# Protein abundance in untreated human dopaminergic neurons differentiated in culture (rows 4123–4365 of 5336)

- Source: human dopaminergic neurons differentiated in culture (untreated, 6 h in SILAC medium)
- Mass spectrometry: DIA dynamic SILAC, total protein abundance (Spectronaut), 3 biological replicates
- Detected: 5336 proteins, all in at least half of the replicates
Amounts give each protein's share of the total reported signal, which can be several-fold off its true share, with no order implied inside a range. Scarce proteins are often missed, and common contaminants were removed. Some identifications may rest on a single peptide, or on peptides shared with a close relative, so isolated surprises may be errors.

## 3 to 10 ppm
ACVR2A (Activin receptor type-2A); AGPAT3 (1-acyl-sn-glycerol-3-phosphate acyltransferase gamma); AIF1L (Allograft inflammatory factor 1-like); AKAP10 (A-kinase anchor protein 10, mitochondrial); ALKBH4 (Alpha-ketoglutarate-dependent dioxygenase alkB homolog 4); ALKBH5 (RNA demethylase ALKBH5); ANK1 (Ankyrin-1); APOOL (MICOS complex subunit MIC27); ARB2A (Cotranscriptional regulator ARB2A); ARHGAP17 (Rho GTPase-activating protein 17); ARHGAP33 (Rho GTPase-activating protein 33); ARHGAP39 (Rho GTPase-activating protein 39); ARID2 (AT-rich interactive domain-containing protein 2); ARL15 (ADP-ribosylation factor-like protein 15); ARSK (Arylsulfatase K); ASCC2 (Activating signal cointegrator 1 complex subunit 2); ASL (Argininosuccinate lyase); ATF7IP (Activating transcription factor 7-interacting protein 1).
ATG2B (Autophagy-related protein 2 homolog B); ATPAF1 (ATP synthase mitochondrial F1 complex assembly factor 1); BCAT2 (Branched-chain-amino-acid aminotransferase, mitochondrial); BRAP (BRCA1-associated protein); BRD1 (Bromodomain-containing protein 1); BRMS1L (Breast cancer metastasis-suppressor 1-like protein); C17orf75 (Protein Njmu-R1); C1orf50 (Uncharacterized protein C1orf50); CAAP1 (Caspase activity and apoptosis inhibitor 1); CARS2 (Probable cysteine--tRNA ligase, mitochondrial); CCDC127 (Coiled-coil domain-containing protein 127); CCDC9 (Coiled-coil domain-containing protein 9); CCNK (Cyclin-K); CDK1 (Cyclin-dependent kinase 1); CELSR2 (Cadherin EGF LAG seven-pass G-type receptor 2); CENPVL1/CENPVL3/CENPVL2 (Centromere protein V-like protein 1); CERT1 (Ceramide transfer protein); CHCHD4 (Mitochondrial intermembrane space import and assembly protein 40).
CHD2 (Chromodomain-helicase-DNA-binding protein 2); CHML (Rab proteins geranylgeranyltransferase component A 2); CHMP4A (Charged multivesicular body protein 4a); CNTN2 (Contactin-2); COASY (Bifunctional coenzyme A synthase); COG4 (Conserved oligomeric Golgi complex subunit 4); CREG1 (Protein CREG1); CRTAP (Cartilage-associated protein); CSRP1 (Cysteine and glycine-rich protein 1); CTSH (Pro-cathepsin H); CXorf38 (Uncharacterized protein CXorf38); DAAM1 (Disheveled-associated activator of morphogenesis 1); DAGLB (Diacylglycerol lipase-beta); DAPK1 (Death-associated protein kinase 1); DCAF5 (DDB1- and CUL4-associated factor 5); DDX20 (Probable ATP-dependent RNA helicase DDX20); DHRS11 (Dehydrogenase/reductase SDR family member 11); DMAP1 (DNA methyltransferase 1-associated protein 1).
DOHH (Deoxyhypusine hydroxylase); DRG2 (Developmentally-regulated GTP-binding protein 2); DYRK1A (Dual specificity tyrosine-phosphorylation-regulated kinase 1A); EDEM3 (ER degradation-enhancing alpha-mannosidase-like protein 3); EIF1 (Eukaryotic translation initiation factor 1); ELP1 (Elongator complex protein 1); EMC4 (ER membrane protein complex subunit 4); EMSY (BRCA2-interacting transcriptional repressor EMSY); EPHA3 (Ephrin type-A receptor 3); EPHX2 (Bifunctional epoxide hydrolase 2); ETFRF1 (Electron transfer flavoprotein regulatory factor 1); ETNK1 (Ethanolamine kinase 1); EXOC6 (Exocyst complex component 6); EXOSC1 (Exosome complex component CSL4); FADS1 (Acyl-CoA (8-3)-desaturase); FAH (Fumarylacetoacetase); FBXL20 (F-box/LRR-repeat protein 20); FBXO42 (F-box only protein 42).
FDXR (NADPH:adrenodoxin oxidoreductase, mitochondrial); FEZ1 (Fasciculation and elongation protein zeta-1); FGF2 (Fibroblast growth factor 2); FLAD1 (FAD synthase); FNBP4 (Formin-binding protein 4); FOXO3B (Forkhead box protein O3B); GGA3 (ADP-ribosylation factor-binding protein GGA3); GID8 (Glucose-induced degradation protein 8 homolog); GLTP (Glycolipid transfer protein); GMPPA (Mannose-1-phosphate guanylyltransferase regulatory subunit alpha); GPN1 (GPN-loop GTPase 1); GPRASP2 (G-protein coupled receptor-associated sorting protein 2); GRID1 (Glutamate receptor ionotropic, delta-1); GSTK1 (Glutathione S-transferase kappa 1); GTF3C1 (General transcription factor 3C polypeptide 1); GTF3C3 (General transcription factor 3C polypeptide 3); HBS1L (HBS1-like protein); HDAC3 (Histone deacetylase 3).
HDAC4 (Histone deacetylase 4); HECTD1 (E3 ubiquitin-protein ligase HECTD1); HMBS (Porphobilinogen deaminase); HS1BP3 (HCLS1-binding protein 3); HSD17B7 (3-keto-steroid reductase/17-beta-hydroxysteroid dehydrogenase 7); IKBKG (NF-kappa-B essential modulator); INTS13 (Integrator complex subunit 13); KCND2 (A-type voltage-gated potassium channel KCND2); KDM4B (Lysine-specific demethylase 4B); KLHL14 (Kelch-like protein 14); KXD1 (KxDL motif-containing protein 1); L2HGDH (L-2-hydroxyglutarate dehydrogenase, mitochondrial); LARP7 (La-related protein 7); LIX1L (LIX1-like protein); LMF2 (Lipase maturation factor 2); LRCH1 (Leucine-rich repeat and calponin homology domain-containing protein 1); LRRTM3 (Leucine-rich repeat transmembrane neuronal protein 3); MAK16 (Protein MAK16 homolog).
MCM7 (DNA replication licensing factor MCM7); MED15 (Mediator of RNA polymerase II transcription subunit 15); MED23 (Mediator of RNA polymerase II transcription subunit 23); MED4 (Mediator of RNA polymerase II transcription subunit 4); MEN1 (Menin); MGRN1 (E3 ubiquitin-protein ligase MGRN1); MICOS10 (MICOS complex subunit MIC10); MKRN3 (E3 ubiquitin-protein ligase makorin-3); MPG (DNA-3-methyladenine glycosylase); MPP3 (MAGUK p55 subfamily member 3); MROH1 (Maestro heat-like repeat-containing protein family member 1); MRPL2 (Large ribosomal subunit protein uL2m); MRPL48 (Large ribosomal subunit protein mL48); MRPS33 (Small ribosomal subunit protein mS33); MRPS35 (Small ribosomal subunit protein mS35); MTMR7 (Phosphatidylinositol-3-phosphate phosphatase MTMR7); MYCBP (c-Myc-binding protein); MYCBP2 (E3 ubiquitin-protein ligase MYCBP2).
N4BP1 (NEDD4-binding protein 1); NAT10 (RNA cytidine acetyltransferase); NDN (Necdin); NGLY1 (Peptide-N(4)-(N-acetyl-beta-glucosaminyl)asparagine amidase); NIBAN2 (Protein Niban 2); NLGN1 (Neuroligin-1); NME4 (Nucleoside diphosphate kinase, mitochondrial); NOL9 (Polynucleotide 5'-hydroxyl-kinase NOL9); NPAS3 (Neuronal PAS domain-containing protein 3); NPM3 (Nucleoplasmin-3); NUDT1 (Oxidized purine nucleoside triphosphate hydrolase); NUDT19 (Acyl-coenzyme A diphosphatase NUDT19); OTULIN (Ubiquitin thioesterase otulin); OVCA2 (Esterase OVCA2); P3H1 (Prolyl 3-hydroxylase 1); PCDH17 (Protocadherin-17); PCDHA4 (Protocadherin alpha-4); PDCD4 (Programmed cell death protein 4).
PDLIM3 (PDZ and LIM domain protein 3); PDLIM7 (PDZ and LIM domain 7); PDRG1 (p53 and DNA damage-regulated protein 1); PES1 (Pescadillo homolog); PFKFB2 (6-phosphofructo-2-kinase/fructose-2,6-bisphosphatase 2); PHRF1 (PHD and RING finger domain-containing protein 1); PI4KA (Phosphatidylinositol 4-kinase alpha); PIK3CA (Phosphatidylinositol 4,5-bisphosphate 3-kinase catalytic subunit alpha isoform); PLEKHO1 (Pleckstrin homology domain-containing family O member 1); PLPP6 (Polyisoprenoid diphosphate/phosphate phosphohydrolase PLPP6); POLR2D (DNA-directed RNA polymerase II subunit RPB4); POMGNT2 (Protein O-linked-mannose beta-1,4-N-acetylglucosaminyltransferase 2); POMK (Protein O-mannose kinase); PPIL2 (RING-type E3 ubiquitin-protein ligase PPIL2); PPP1R1A (Protein phosphatase 1 regulatory subunit 1A); PRPF40B (Pre-mRNA-processing factor 40 homolog B); PRTFDC1 (Phosphoribosyltransferase domain-containing protein 1); PUM2 (Pumilio homolog 2).
PYCR3 (Pyrroline-5-carboxylate reductase 3); RALYL (RNA-binding Raly-like protein); RBKS (Ribokinase); RBM42 (RNA-binding protein 42); RBM45 (RNA-binding protein 45); RBPJ (Recombining binding protein suppressor of hairless); RETREG2 (Reticulophagy regulator 2); RFC5 (Replication factor C subunit 5); RFX3 (Transcription factor RFX3); RNASEH2C (Ribonuclease H2 subunit C); RNGTT (mRNA-capping enzyme); ROMO1 (Reactive oxygen species modulator 1); RPIA (Ribose-5-phosphate isomerase); RRP1B (Ribosomal RNA processing protein 1 homolog B); RRS1 (Ribosome biogenesis regulatory protein homolog); SAAL1 (Protein SAAL1); SACS (Sacsin); SCOC (Short coiled-coil protein).
SEC24D (Protein transport protein Sec24D); SEC61G (Protein transport protein Sec61 subunit gamma); SEPTIN4 (Septin-4); SETDB1 (Histone-lysine N-methyltransferase SETDB1); SGF29 (SAGA-associated factor 29); SHF (Src homology 2 domain containing F); SIDT2 (SID1 transmembrane family member 2); SIK3 (Serine/threonine-protein kinase SIK3); SLC12A6 (Solute carrier family 12 member 6); SLC25A29 (Mitochondrial basic amino acids transporter); SLC38A1 (Sodium-coupled neutral amino acid symporter 1); SLC41A3 (Solute carrier family 41 member 3); SLMAP (Sarcolemmal membrane-associated protein); SPG21 (Maspardin); SPPL2A (Signal peptide peptidase-like 2A); SPTLC1 (Serine palmitoyltransferase 1); SRGAP1 (SLIT-ROBO Rho GTPase-activating protein 1); SRPRA (Signal recognition particle receptor subunit alpha).
STMN3 (Stathmin-3); SUN2 (SUN domain-containing protein 2); SURF1 (Surfeit locus protein 1); SYNE1 (Nesprin-1); TACO1 (Translational activator of cytochrome c oxidase 1); TAF10 (Transcription initiation factor TFIID subunit 10); TAOK2 (Serine/threonine-protein kinase TAO2); TARS3 (Threonine--tRNA ligase 2, cytoplasmic); TBC1D22A (TBC1 domain family member 22A); TBCK (TBC domain-containing protein kinase-like protein); TBPL1 (TATA box-binding protein-like 1); TBRG4 (FAST kinase domain-containing protein 4); TCF20 (Transcription factor 20); THOC2 (THO complex subunit 2); TLE1 (Transducin-like enhancer protein 1); TMEM94 (Transmembrane protein 94); TNRC6C (Trinucleotide repeat-containing gene 6C protein); TPRG1L (Tumor protein p63-regulated gene 1-like protein).
TRAPPC10 (Trafficking protein particle complex subunit 10); TRAPPC8 (Trafficking protein particle complex subunit 8); TRIM32 (E3 ubiquitin-protein ligase TRIM32); TRMT5 (tRNA (guanine(37)-N(1))-methyltransferase); TSC1 (Hamartin); TSC22D2 (TSC22 domain family protein 2); TTC7B (Tetratricopeptide repeat protein 7B); TXNDC15 (Thioredoxin domain-containing protein 15); UBAC1 (Ubiquitin-associated domain-containing protein 1); UBE2F (NEDD8-conjugating enzyme UBE2F); UBP1 (Upstream-binding protein 1); USP19 (Ubiquitin carboxyl-terminal hydrolase 19); USP32 (Ubiquitin carboxyl-terminal hydrolase 32); VAV2 (Guanine nucleotide exchange factor VAV2); VIPAS39 (Spermatogenesis-defective protein 39 homolog); VPS9D1 (VPS9 domain-containing protein 1); VRK1 (non-specific serine/threonine protein kinase); WDR11 (WD repeat-containing protein 11).
XPO4 (Exportin-4); YIF1B (Protein YIF1B); ZCCHC17 (Zinc finger CCHC domain-containing protein 17); ZFAND1 (AN1-type zinc finger protein 1); ZFTA (Zinc finger translocation-associated protein); ZFYVE1 (Zinc finger FYVE domain-containing protein 1); ZNF532 (Zinc finger protein 532); ZNF629 (Zinc finger protein 629); ZZEF1 (Zinc finger ZZ-type and EF-hand domain-containing protein 1).